Klebsiella pneumoniae dsbA (Thiol:disulfide interchange protein)

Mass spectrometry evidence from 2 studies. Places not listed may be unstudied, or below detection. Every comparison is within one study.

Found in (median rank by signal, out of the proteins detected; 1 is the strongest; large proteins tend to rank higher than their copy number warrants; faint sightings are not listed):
- cultured cells [no. 380 of 1900 (2 studies, 310 to 440)]

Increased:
- PaDBS1R1-resistant Klebsiella pneumoniae grown in LB medium vs PaDBS1R1-sensitive Klebsiella pneumoniae grown in LB medium | resistant vs sensitive strain, both grown with 5.8 µmol/L PaDBS1R1 | 2.2-fold (n=3)

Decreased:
- PaDBS1R1-sensitive Klebsiella pneumoniae grown in LB medium | PaDBS1R1 (5.8 µmol/L) vs untreated, in sensitive strain | 1.7-fold (n=3)